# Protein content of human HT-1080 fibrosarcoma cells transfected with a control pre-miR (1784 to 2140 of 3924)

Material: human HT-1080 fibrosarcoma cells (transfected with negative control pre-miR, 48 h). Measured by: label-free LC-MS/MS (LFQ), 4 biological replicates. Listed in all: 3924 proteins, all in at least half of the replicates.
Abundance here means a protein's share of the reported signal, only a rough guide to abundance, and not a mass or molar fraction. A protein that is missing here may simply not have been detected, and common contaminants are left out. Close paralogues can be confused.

rank	gene	name	share (ppm)	found_in
1784	SEPHS1	Selenide, water dikinase 1	80	4/4
1785	CRKL	Crk-like protein	80	4/4
1786	DDX27	Probable ATP-dependent RNA helicase DDX27	80	4/4
1787	PNPT1	Polyribonucleotide nucleotidyltransferase 1, mitochondrial	80	4/4
1788	NEDD4L	E3 ubiquitin-protein ligase NEDD4-like	80	4/4
1789	DCTN1	Dynactin subunit 1	80	4/4
1790	LAMTOR1	Ragulator complex protein LAMTOR1	80	4/4
1791	GTF2F1	General transcription factor IIF subunit 1	80	4/4
1792	TMED4	Transmembrane emp24 domain-containing protein 4	80	3/4
1793	SNAP23	Synaptosomal-associated protein 23	80	4/4
1794	MCMBP	Mini-chromosome maintenance complex-binding protein	80	4/4
1795	TRIR	Telomerase RNA component interacting RNase	79	4/4
1796	LANCL2	LanC-like protein 2	79	4/4
1797	CFAP20	Cilia- and flagella-associated protein 20	79	4/4
1798	PSMB8	Proteasome subunit beta type-8	79	4/4
1799	EIF2AK2	Interferon-induced, double-stranded RNA-activated protein kinase	79	4/4
1800	LGALS3	Galectin-3	79	4/4
1801	SMNDC1	Survival of motor neuron-related-splicing factor 30	79	4/4
1802	SRP19	Signal recognition particle 19 kDa protein	79	4/4
1803	RBMS2	RNA-binding motif, single-stranded-interacting protein 2	78	4/4
1804	PFKL	ATP-dependent 6-phosphofructokinase, liver type	78	4/4
1805	STK39	STE20/SPS1-related proline-alanine-rich protein kinase	78	4/4
1806	SART3	Spliceosome associated factor 3, U4/U6 recycling protein	78	4/4
1807	GYS1	Glycogen [starch] synthase, muscle	78	4/4
1808	MEMO1	Protein MEMO1	78	4/4
1809	TMED5	Transmembrane emp24 domain-containing protein 5	78	4/4
1810	ERLIN1	Erlin-1	78	4/4
1811	MRPS17	Small ribosomal subunit protein uS17m	78	4/4
1812	UGDH	UDP-glucose 6-dehydrogenase	78	4/4
1813	CUL3	Cullin-3	78	4/4
1814	ADPGK	ADP-dependent glucokinase	78	4/4
1815	PDCL3	Phosducin-like protein 3	78	4/4
1816	QKI	KH domain-containing RNA-binding protein QKI	78	4/4
1817	MYL1/MYL3	Myosin light chain 1/3, skeletal muscle isoform	78	4/4
1818	CYP51A1	Lanosterol 14-alpha demethylase	78	4/4
1819	EIF1AD	Probable RNA-binding protein EIF1AD	78	4/4
1820	NRP1	Neuropilin-1	78	4/4
1821	VPS33A	Vacuolar protein sorting-associated protein 33A	78	4/4
1822	RALB	Ras-related protein Ral-B	78	4/4
1823	CIAO2B	Cytosolic iron-sulfur assembly component 2B	78	4/4
1824	RBM15	RNA-binding protein 15	77	4/4
1825	NOSIP	Nitric oxide synthase-interacting protein	77	4/4
1826	FDXR	NADPH:adrenodoxin oxidoreductase, mitochondrial	77	4/4
1827	MVD	Diphosphomevalonate decarboxylase	77	4/4
1828	ADI1	Acireductone dioxygenase	77	4/4
1829	AGK	Acylglycerol kinase, mitochondrial	77	4/4
1830	CUL1	Cullin-1	77	4/4
1831	NECAP2	Adaptin ear-binding coat-associated protein 2	77	4/4
1832	ASCC2	Activating signal cointegrator 1 complex subunit 2	77	4/4
1833	EMC1	ER membrane protein complex subunit 1	77	4/4
1834	RBM17	Splicing factor 45	77	4/4
1835	POLR2C	DNA-directed RNA polymerase II subunit RPB3	77	4/4
1836	THOC3	THO complex subunit 3	77	4/4
1837	RB1	Retinoblastoma-associated protein	77	4/4
1838	LPP	Lipoma-preferred partner	77	4/4
1839	CD276	CD276 antigen	77	4/4
1840	AGFG1	Arf-GAP domain and FG repeat-containing protein 1	76	4/4
1841	RBM10	RNA-binding protein 10	76	4/4
1842	BMS1	Ribosome biogenesis protein BMS1 homolog	76	4/4
1843	SAP18	Histone deacetylase complex subunit SAP18	76	4/4
1844	MICOS13	MICOS complex subunit MIC13	76	4/4
1845	IFT25	Intraflagellar transport protein 25 homolog	76	4/4
1846	PALS1	Protein PALS1	76	4/4
1847	PPP1R8	Nuclear inhibitor of protein phosphatase 1	76	4/4
1848	ATP6V0D1	V-type proton ATPase subunit d 1	76	4/4
1849	PHLDA1	Pleckstrin homology-like domain family A member 1	76	4/4
1850	SLC27A4	Long-chain fatty acid transport protein 4	76	4/4
1851	FIS1	Mitochondrial fission 1 protein	76	4/4
1852	LAMB3	Laminin subunit beta-3	76	4/4
1853	TMEM165	Putative divalent cation/proton antiporter TMEM165	76	4/4
1854	BLVRB	Flavin reductase (NADPH)	76	4/4
1855	RRP9	U3 small nucleolar RNA-interacting protein 2	76	4/4
1856	ACY1	Aminoacylase-1	76	4/4
1857	CHLSN	Protein cholesin	75	4/4
1858	MPHOSPH10	U3 small nucleolar ribonucleoprotein protein MPP10	75	4/4
1859	FAM98A	Protein FAM98A	75	4/4
1860	PEF1	Peflin	75	4/4
1861	KIF13B/KIF1C/KIF16B/…	Kinesin-like protein KIF13B	75	4/4
1862	PRPF6	Pre-mRNA-processing factor 6	75	4/4
1863	PNPO	Pyridoxine-5'-phosphate oxidase	75	4/4
1864	KIF2C	Kinesin-like protein KIF2C	75	4/4
1865	ABRACL	Costars family protein ABRACL	75	4/4
1866	MPI	Mannose-6-phosphate isomerase	75	4/4
1867	RPL7L1	Ribosomal protein uL30-like	74	4/4
1868	GTF3C4	General transcription factor 3C polypeptide 4	74	4/4
1869	SPR	Sepiapterin reductase	74	4/4
1870	PURB	Transcriptional regulator protein Pur-beta	74	4/4
1871	ALDH3A2	Aldehyde dehydrogenase family 3 member A2	74	4/4
1872	PRKACA/PRKACB	cAMP-dependent protein kinase catalytic subunit alpha	74	4/4
1873	SLC35B2	Adenosine 3'-phospho 5'-phosphosulfate transporter 1	74	4/4
1874	MAP7D1	MAP7 domain-containing protein 1	74	4/4
1875	PLRG1	Pleiotropic regulator 1	74	4/4
1876	HK2	Hexokinase-2	74	4/4
1877	PPP6C	Serine/threonine-protein phosphatase 6 catalytic subunit	74	4/4
1878	STX12	Syntaxin-12	74	4/4
1879	POP1	Ribonucleases P/MRP protein subunit POP1	74	4/4
1880	UBLCP1	Ubiquitin-like domain-containing CTD phosphatase 1	74	4/4
1881	PDXK	Pyridoxal kinase	74	4/4
1882	ECHDC1	Ethylmalonyl-CoA decarboxylase	74	4/4
1883	ACP1	Low molecular weight phosphotyrosine protein phosphatase	74	4/4
1884	UHRF1	E3 ubiquitin-protein ligase UHRF1	74	4/4
1885	USP3	Ubiquitin carboxyl-terminal hydrolase 3	74	4/4
1886	EMC7	Endoplasmic reticulum membrane protein complex subunit 7	74	4/4
1887	ENSA	Alpha-endosulfine	74	4/4
1888	POLR2B	DNA-directed RNA polymerase II subunit RPB2	74	4/4
1889	BYSL	Bystin	74	4/4
1890	MTX2	Metaxin-2	74	4/4
1891	PALM2AKAP2	PALM2-AKAP2 fusion protein	74	4/4
1892	FAH	Fumarylacetoacetase	74	4/4
1893	TES	Testin	73	4/4
1894	EGFR	Epidermal growth factor receptor	73	4/4
1895	SERPINB8	Serpin B8	73	4/4
1896	RANBP3	Ran-binding protein 3	73	4/4
1897	JPT1	Jupiter microtubule associated homolog 1	73	4/4
1898	TMEM14C	Transmembrane protein 14C	73	4/4
1899	PIN4	Peptidyl-prolyl cis-trans isomerase NIMA-interacting 4	73	4/4
1900	DHCR24	Delta(24)-sterol reductase	73	4/4
1901	SUPT5H	Transcription elongation factor SPT5	73	4/4
1902	TFCP2/UBP1	Alpha-globin transcription factor CP2	73	4/4
1903	RRM2	Ribonucleoside-diphosphate reductase subunit M2	73	4/4
1904	EIF2B5	Translation initiation factor eIF2B subunit epsilon	73	4/4
1905	UTP11	Probable U3 small nucleolar RNA-associated protein 11	73	4/4
1906	CSTF3	Cleavage stimulation factor subunit 3	73	4/4
1907	RPS21	Small ribosomal subunit protein eS21	73	4/4
1908	CWC15	Spliceosome-associated protein CWC15 homolog	73	4/4
1909	RRM2B	Ribonucleoside-diphosphate reductase subunit M2 B	73	4/4
1910	ACOT9	Acyl-coenzyme A thioesterase 9, mitochondrial	73	4/4
1911	DNTTIP2	Deoxynucleotidyltransferase terminal-interacting protein 2	73	4/4
1912	TUSC3	Dolichyl-diphosphooligosaccharide--protein glycosyltransferase subunit TUSC3	73	4/4
1913	MRPL1	Large ribosomal subunit protein uL1m	72	4/4
1914	DCBLD2	Discoidin, CUB and LCCL domain-containing protein 2	72	4/4
1915	CARM1	Histone-arginine methyltransferase CARM1	72	4/4
1916	VRK1	Serine/threonine-protein kinase VRK1	72	4/4
1917	SUCLA2	Succinate--CoA ligase [ADP-forming] subunit beta, mitochondrial	72	4/4
1918	TSG101	Tumor susceptibility gene 101 protein	72	4/4
1919	FBXO22	F-box only protein 22	72	4/4
1920	NUFIP2	FMR1-interacting protein NUFIP2	72	4/4
1921	PTGES2	Prostaglandin E synthase 2	72	4/4
1922	PPP1R13L	RelA-associated inhibitor	72	4/4
1923	PVR	Poliovirus receptor	72	4/4
1924	PELO	Protein pelota homolog	72	4/4
1925	BRD8	Bromodomain-containing protein 8	72	4/4
1926	DNAJC3	DnaJ homolog subfamily C member 3	72	4/4
1927	GNA11	Guanine nucleotide-binding protein subunit alpha-11	72	4/4
1928	TTYH3	Protein tweety homolog 3	72	4/4
1929	CUL4A	Cullin-4A	72	4/4
1930	NCLN	BOS complex subunit NCLN	72	4/4
1931	RIC8A	Chaperone Ric-8A	72	4/4
1932	DNPEP	Aspartyl aminopeptidase	72	4/4
1933	IDH3B	Isocitrate dehydrogenase [NAD] subunit beta, mitochondrial	72	4/4
1934	DECR1	2,4-dienoyl-CoA reductase [(3E)-enoyl-CoA-producing], mitochondrial	71	4/4
1935	GNG5	Guanine nucleotide-binding protein G(I)/G(S)/G(O) subunit gamma-5	71	4/4
1936	ACACA	Acetyl-CoA carboxylase 1	71	4/4
1937	NAE1	NEDD8-activating enzyme E1 regulatory subunit	71	4/4
1938	FIP1L1	Pre-mRNA 3'-end-processing factor FIP1	71	4/4
1939	ARIH1	E3 ubiquitin-protein ligase ARIH1	71	4/4
1940	PPIH	Peptidyl-prolyl cis-trans isomerase H	71	4/4
1941	NDUFS5	NADH dehydrogenase [ubiquinone] iron-sulfur protein 5	71	4/4
1942	ECH1	Delta(3,5)-Delta(2,4)-dienoyl-CoA isomerase, mitochondrial	71	4/4
1943	GPAT3	Glycerol-3-phosphate acyltransferase 3	71	4/4
1944	THOC2	THO complex subunit 2	71	4/4
1945	FAM120A	Constitutive coactivator of PPAR-gamma-like protein 1	71	4/4
1946	ADISSP	Adipose-secreted signaling protein	71	4/4
1947	BPNT1	3'(2'),5'-bisphosphate nucleotidase 1	71	4/4
1948	MRPS23	Small ribosomal subunit protein mS23	71	4/4
1949	PPP6R3	Serine/threonine-protein phosphatase 6 regulatory subunit 3	71	4/4
1950	RBX1	E3 ubiquitin-protein ligase RBX1	71	4/4
1951	TPX2	Targeting protein for Xklp2	71	4/4
1952	GATD3	Glutamine amidotransferase-like class 1 domain-containing protein 3, mitochondrial	70	4/4
1953	HDHD5	Haloacid dehalogenase-like hydrolase domain-containing 5	70	4/4
1954	EXOSC3	Exosome complex component RRP40	70	4/4
1955	ATG7	Ubiquitin-like modifier-activating enzyme ATG7	70	4/4
1956	PHF6	PHD finger protein 6	70	4/4
1957	COG2	Conserved oligomeric Golgi complex subunit 2	70	4/4
1958	GNL2	Nucleolar GTP-binding protein 2	70	4/4
1959	ARHGEF1	Rho guanine nucleotide exchange factor 1	70	4/4
1960	HSPA14	Heat shock 70 kDa protein 14	70	4/4
1961	CDK11B/CDK11A	Cyclin-dependent kinase 11B	70	4/4
1962	PLPBP	Pyridoxal phosphate homeostasis protein	70	4/4
1963	EXOSC9	Exosome complex component RRP45	70	4/4
1964	USP15	Ubiquitin carboxyl-terminal hydrolase 15	70	4/4
1965	ELP3	Elongator complex protein 3	70	4/4
1966	PPA2	Inorganic pyrophosphatase 2, mitochondrial	69	4/4
1967	SMARCE1	SWI/SNF-related matrix-associated actin-dependent regulator of chromatin subfamily E member 1	69	4/4
1968	PROCR	Endothelial protein C receptor	69	4/4
1969	EXOSC4	Exosome complex component RRP41	69	4/4
1970	TTC1	Tetratricopeptide repeat protein 1	69	4/4
1971	RPRD1B	Regulation of nuclear pre-mRNA domain-containing protein 1B	69	4/4
1972	PUDP	Pseudouridine-5'-phosphatase	69	4/4
1973	NLN	Neurolysin, mitochondrial	69	4/4
1974	SUN2	SUN domain-containing protein 2	69	4/4
1975	NUB1	NEDD8 ultimate buster 1	69	4/4
1976	BUD31	Protein BUD31 homolog	69	4/4
1977	RHOT2	Mitochondrial Rho GTPase 2	69	4/4
1978	RDX	Radixin	69	4/4
1979	UBXN7	UBX domain-containing protein 7	69	4/4
1980	PRPF3	U4/U6 small nuclear ribonucleoprotein Prp3	69	4/4
1981	LRBA	Lipopolysaccharide-responsive and beige-like anchor protein	68	4/4
1982	COMMD3	COMM domain-containing protein 3	68	4/4
1983	NUP54	Nucleoporin p54	68	4/4
1984	RCL1	RNA 3'-terminal phosphate cyclase-like protein	68	4/4
1985	CBFB	Core-binding factor subunit beta	68	4/4
1986	SYNJ2BP	Synaptojanin-2-binding protein	68	4/4
1987	CIAO1	Probable cytosolic iron-sulfur protein assembly protein CIAO1	68	4/4
1988	NCAM1	Neural cell adhesion molecule 1	68	4/4
1989	UTP18	U3 small nucleolar RNA-associated protein 18 homolog	68	4/4
1990	ATP6V1H	V-type proton ATPase subunit H	68	4/4
1991	RRAS2	Ras-related protein R-Ras2	68	4/4
1992	MAIP1	m-AAA protease-interacting protein 1, mitochondrial	68	4/4
1993	CLPP	ATP-dependent Clp protease proteolytic subunit, mitochondrial	68	4/4
1994	SACM1L	Phosphatidylinositol-3-phosphatase SAC1	68	4/4
1995	DDX50	ATP-dependent RNA helicase DDX50	68	4/4
1996	AMPD2	AMP deaminase 2	68	4/4
1997	PSMD5	26S proteasome non-ATPase regulatory subunit 5	68	4/4
1998	SMARCB1	SWI/SNF-related matrix-associated actin-dependent regulator of chromatin subfamily B member 1	68	4/4
1999	MYH10	Myosin-10	68	4/4
2000	PHF5A	PHD finger-like domain-containing protein 5A	68	4/4
2001	PAPSS2	Bifunctional 3'-phosphoadenosine 5'-phosphosulfate synthase 2	67	4/4
2002	CFAP298	Cilia- and flagella-associated protein 298	67	4/4
2003	WDR18	WD repeat-containing protein 18	67	4/4
2004	DNAJC10	DnaJ homolog subfamily C member 10	67	4/4
2005	ALDH16A1	Aldehyde dehydrogenase family 16 member A1	67	4/4
2006	BAG3	BAG family molecular chaperone regulator 3	67	4/4
2007	NDUFS1	NADH-ubiquinone oxidoreductase 75 kDa subunit, mitochondrial	67	4/4
2008	SMAD3/SMAD2	Mothers against decapentaplegic homolog 3	67	4/4
2009	TM9SF4	Transmembrane 9 superfamily member 4	67	4/4
2010	DAP3	Small ribosomal subunit protein mS29	67	4/4
2011	L3HYPDH	Trans-3-hydroxy-L-proline dehydratase	67	4/4
2012	ATXN2	Ataxin-2	67	4/4
2013	DHFR	Dihydrofolate reductase	67	4/4
2014	NELFB	Negative elongation factor B	67	4/4
2015	MRPS7	Small ribosomal subunit protein uS7m	67	4/4
2016	UBE2C	Ubiquitin-conjugating enzyme E2 C	67	4/4
2017	ARHGAP17	Rho GTPase-activating protein 17	67	4/4
2018	MORF4L1	Mortality factor 4-like protein 1	67	4/4
2019	NTPCR	Cancer-related nucleoside-triphosphatase	67	4/4
2020	TFB2M	Dimethyladenosine transferase 2, mitochondrial	67	4/4
2021	GFUS	GDP-L-fucose synthase	67	4/4
2022	EMC2	ER membrane protein complex subunit 2	66	4/4
2023	TRIM32	E3 ubiquitin-protein ligase TRIM32	66	4/4
2024	CDC27	Cell division cycle protein 27 homolog	66	4/4
2025	UBAP2	Ubiquitin-associated protein 2	66	4/4
2026	NIBAN1	Protein Niban 1	66	4/4
2027	POLR1B	DNA-directed RNA polymerase I subunit RPA2	66	4/4
2028	NT5C2	Cytosolic purine 5'-nucleotidase	66	4/4
2029	SYAP1	Synapse-associated protein 1	66	4/4
2030	BCL2L13	Bcl-2-like protein 13	66	4/4
2031	BAZ1B	Tyrosine-protein kinase BAZ1B	66	4/4
2032	MMGT1	ER membrane protein complex subunit 5	66	4/4
2033	VPS33B	Vacuolar protein sorting-associated protein 33B	66	4/4
2034	ECI2	Enoyl-CoA delta isomerase 2	66	4/4
2035	VPS4A	Vacuolar protein sorting-associated protein 4A	66	4/4
2036	DCTD	Deoxycytidylate deaminase	66	4/4
2037	AP2A2	AP-2 complex subunit alpha-2	66	4/4
2038	CMTR1	Cap-specific mRNA (nucleoside-2'-O-)-methyltransferase 1	66	4/4
2039	MRPS16	Small ribosomal subunit protein bS16m	66	4/4
2040	LMO7	LIM domain only protein 7	66	4/4
2041	MRPS18B	Small ribosomal subunit protein mS40	66	4/4
2042	HEBP1	Heme-binding protein 1	66	4/4
2043	EXOSC8	Exosome complex component RRP43	66	4/4
2044	MBD3	Methyl-CpG-binding domain protein 3	66	4/4
2045	UTP4	U3 small nucleolar RNA-associated protein 4 homolog	65	4/4
2046	DNAJA3	DnaJ homolog subfamily A member 3, mitochondrial	65	4/4
2047	UTP15	U3 small nucleolar RNA-associated protein 15 homolog	65	4/4
2048	MAP2K2	Dual specificity mitogen-activated protein kinase kinase 2	65	4/4
2049	P4HA1	Prolyl 4-hydroxylase subunit alpha-1	65	4/4
2050	ATP6V1D	V-type proton ATPase subunit D	65	4/4
2051	GOLPH3	Golgi phosphoprotein 3	65	4/4
2052	DNAJC13	DnaJ homolog subfamily C member 13	65	4/4
2053	JAGN1	Protein jagunal homolog 1	65	4/4
2054	JMJD6	Bifunctional arginine demethylase and lysyl-hydroxylase JMJD6	65	4/4
2055	NDUFA9	NADH dehydrogenase [ubiquinone] 1 alpha subcomplex subunit 9, mitochondrial	65	4/4
2056	NDUFAF4	NADH dehydrogenase [ubiquinone] 1 alpha subcomplex assembly factor 4	65	4/4
2057	OXCT1	Succinyl-CoA:3-ketoacid coenzyme A transferase 1, mitochondrial	65	4/4
2058	WDR5	WD repeat-containing protein 5	65	4/4
2059	P3H4	Endoplasmic reticulum protein SC65	65	4/4
2060	RRP15	RRP15-like protein	64	4/4
2061	LRRC40	Leucine-rich repeat-containing protein 40	64	4/4
2062	STAG2	Cohesin subunit SA-2	64	4/4
2063	GFPT2	Glutamine--fructose-6-phosphate aminotransferase [isomerizing] 2	64	4/4
2064	NCAPH	Condensin complex subunit 2	64	4/4
2065	PNO1	RNA-binding protein PNO1	64	4/4
2066	PC	Pyruvate carboxylase, mitochondrial	64	4/4
2067	PDCD2L	Programmed cell death protein 2-like	64	4/4
2068	PEA15	Astrocytic phosphoprotein PEA-15	64	4/4
2069	TRA2A	Transformer-2 protein homolog alpha	64	4/4
2070	STAT3	Signal transducer and activator of transcription 3	64	4/4
2071	ATAD1	Outer mitochondrial transmembrane helix translocase	64	4/4
2072	HCCS	Holocytochrome c-type synthase	64	4/4
2073	YIF1B	Protein YIF1B	64	4/4
2074	MIPEP	Mitochondrial intermediate peptidase	64	4/4
2075	POLR1G	DNA-directed RNA polymerase I subunit RPA34	64	4/4
2076	CCAR1	Cell division cycle and apoptosis regulator protein 1	64	4/4
2077	FKBP5	Peptidyl-prolyl cis-trans isomerase FKBP5	64	4/4
2078	PTPN12	Tyrosine-protein phosphatase non-receptor type 12	64	4/4
2079	TP53I3	Quinone oxidoreductase PIG3	64	4/4
2080	PELP1	Proline-, glutamic acid- and leucine-rich protein 1	63	4/4
2081	PHAX	Phosphorylated adapter RNA export protein	63	4/4
2082	CTNNB1	Catenin beta-1	63	4/4
2083	MTA1	Metastasis-associated protein MTA1	63	4/4
2084	EDC3	Enhancer of mRNA-decapping protein 3	63	4/4
2085	TACO1	Translational activator of cytochrome c oxidase 1	63	4/4
2086	PARN	Poly(A)-specific ribonuclease PARN	63	4/4
2087	PRIM1	DNA primase small subunit	63	4/4
2088	SCAMP2	Secretory carrier-associated membrane protein 2	63	4/4
2089	CHCHD2/CHCHD2P9	Coiled-coil-helix-coiled-coil-helix domain-containing protein 2	63	4/4
2090	ZNF598	E3 ubiquitin-protein ligase ZNF598	63	4/4
2091	PWP1	Periodic tryptophan protein 1 homolog	63	4/4
2092	NUDCD3	NudC domain-containing protein 3	63	4/4
2093	SMARCA4	SWI/SNF-related matrix-associated actin-dependent regulator of chromatin subfamily A member 4	63	4/4
2094	CLPX	ATP-dependent clpX-like chaperone, mitochondrial	63	4/4
2095	PRPSAP1	Phosphoribosyl pyrophosphate synthase-associated protein 1	63	4/4
2096	FAM50A/FAM50B	Protein FAM50A	63	4/4
2097	HIBADH	3-hydroxyisobutyrate dehydrogenase, mitochondrial	63	4/4
2098	YME1L1	ATP-dependent zinc metalloprotease YME1L1	63	4/4
2099	PGP	Glycerol-3-phosphate phosphatase	63	4/4
2100	MYL9	Myosin regulatory light polypeptide 9	63	4/4
2101	PTTG1IP	Pituitary tumor-transforming gene 1 protein-interacting protein	63	4/4
2102	PLK1	Serine/threonine-protein kinase PLK1	63	4/4
2103	STX7	Syntaxin-7	63	4/4
2104	LNPEP	Leucyl-cystinyl aminopeptidase	62	4/4
2105	SLC4A7	Sodium bicarbonate cotransporter 3	62	4/4
2106	PML	Protein PML	62	4/4
2107	SEC62	Translocation protein SEC62	62	4/4
2108	USP10	Ubiquitin carboxyl-terminal hydrolase 10	62	4/4
2109	PDLIM1	PDZ and LIM domain protein 1	62	4/4
2110	CD46	Membrane cofactor protein	62	4/4
2111	OGA	Protein O-GlcNAcase	62	4/4
2112	SP100	Nuclear autoantigen Sp-100	62	4/4
2113	EXOSC6	Exosome complex component MTR3	62	4/4
2114	FASTKD2	FAST kinase domain-containing protein 2, mitochondrial	62	4/4
2115	GOSR1	Golgi SNAP receptor complex member 1	62	4/4
2116	MRPS9	Small ribosomal subunit protein uS9m	62	4/4
2117	SPAG9	C-Jun-amino-terminal kinase-interacting protein 4	62	4/4
2118	CUL4B	Cullin-4B	62	4/4
2119	WDR46	WD repeat-containing protein 46	62	4/4
2120	ATP13A1	Endoplasmic reticulum transmembrane helix translocase	62	4/4
2121	PYCR2	Pyrroline-5-carboxylate reductase 2	62	4/4
2122	GOSR2	Golgi SNAP receptor complex member 2	62	4/4
2123	THUMPD1	THUMP domain-containing protein 1	62	4/4
2124	STX4	Syntaxin-4	62	4/4
2125	POLR1A	DNA-directed RNA polymerase I subunit RPA1	62	4/4
2126	RPS6KA3	Ribosomal protein S6 kinase alpha-3	61	4/4
2127	ILKAP	Integrin-linked kinase-associated serine/threonine phosphatase 2C	61	4/4
2128	DHRS7	Dehydrogenase/reductase SDR family member 7	61	4/4
2129	ARAP1	Arf-GAP with Rho-GAP domain, ANK repeat and PH domain-containing protein 1	61	4/4
2130	TMX2	Thioredoxin-related transmembrane protein 2	61	4/4
2131	LGALS3BP	Galectin-3-binding protein	61	4/4
2132	PPAT	Amidophosphoribosyltransferase	61	4/4
2133	OGT	UDP-N-acetylglucosamine--peptide N-acetylglucosaminyltransferase 110 kDa subunit	61	4/4
2134	NUP153	Nuclear pore complex protein Nup153	61	4/4
2135	SH3BGRL3	SH3 domain-binding glutamic acid-rich-like protein 3	61	4/4
2136	PSMG2	Proteasome assembly chaperone 2	61	4/4
2137	NOL11	Nucleolar protein 11	61	4/4
2138	PTPN14	Tyrosine-protein phosphatase non-receptor type 14	61	4/4
2139	EPHX1	Epoxide hydrolase 1	61	4/4
2140	VAMP7	Vesicle-associated membrane protein 7	61	4/4